Title: GMDS GDP-mannose 4,6 dehydratase, Bos taurus [A0AAA9TUZ6]

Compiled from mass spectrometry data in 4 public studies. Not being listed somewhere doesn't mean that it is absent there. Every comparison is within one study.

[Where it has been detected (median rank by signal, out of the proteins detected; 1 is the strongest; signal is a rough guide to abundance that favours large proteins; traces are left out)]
* submandibular gland [no. 540 of 3100 (1 study)]
* kidney [no. 1500 of 5200 (1 study)]
* rumen epithelium [no. 1600 of 3000 (1 study)]
* arcuate nucleus [no. 2500 of 4300 (1 study)]